# Plasmodium falciparum Serine/threonine protein kinase (PF3D7_1443000)

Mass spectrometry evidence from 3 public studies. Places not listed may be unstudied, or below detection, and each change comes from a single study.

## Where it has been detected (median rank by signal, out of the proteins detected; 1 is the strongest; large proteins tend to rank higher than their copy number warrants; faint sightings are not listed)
- cultured cells	#1500 of 4100 (1 study)
- asexual blood stage (Plasmodium falciparum with Homo sapiens)	#2300 of 5900 (1 study)
- gametocytes	#2800 of 4300 (1 study)

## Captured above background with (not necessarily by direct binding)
- streptavidin pull-downs from Plasmodium falciparum PfPhIL1-BirA-GFP blood-stage parasites vs streptavidin pull-downs from Plasmodium falciparum 3D7 blood-stage parasites | PhIL1-BirA-GFP with biotin vs wild-type 3D7 with biotin | 2.1x (n=2)